Yipf1 (Protein YIPF1) in Rattus norvegicus

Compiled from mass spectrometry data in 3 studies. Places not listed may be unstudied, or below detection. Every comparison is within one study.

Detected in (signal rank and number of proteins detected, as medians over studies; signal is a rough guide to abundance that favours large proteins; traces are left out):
prostate: no. 2400 of 3900 (1 study)
submandibular gland: no. 3200 of 4700 (1 study)

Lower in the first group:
3 days of differentiation vs undifferentiated myoblasts — membrane-enriched fraction of rat L6 myoblast cell line differentiated into myotubes — 1.5-fold (n=3)
7-day myotubes vs undifferentiated myoblasts — membrane-enriched fraction of rat L6 myoblast cell line differentiated into myotubes — 1.9-fold (n=3)